## Bacillus subtilis TPR repeat-containing protein YrrB (yrrB)

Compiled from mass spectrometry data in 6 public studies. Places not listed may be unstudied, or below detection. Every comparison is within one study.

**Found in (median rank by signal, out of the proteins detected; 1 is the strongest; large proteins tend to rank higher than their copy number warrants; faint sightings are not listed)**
• cultured cells — no. 840 of 1800 (4 studies, 520 to 1500)
• spores and germinating cells — no. 830 of 1500 (1 study)
• pellicle biofilm — no. 1500 of 2500 (1 study)

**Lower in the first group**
• Bacillus subtilis PY79 cells with stop codons in rsbRA and rsbS and deletion of other stressosome components; 3% ethanol (60 min) vs untreated, in rsbRA/rsbS stop-codon strain: 1.6-fold (n=3)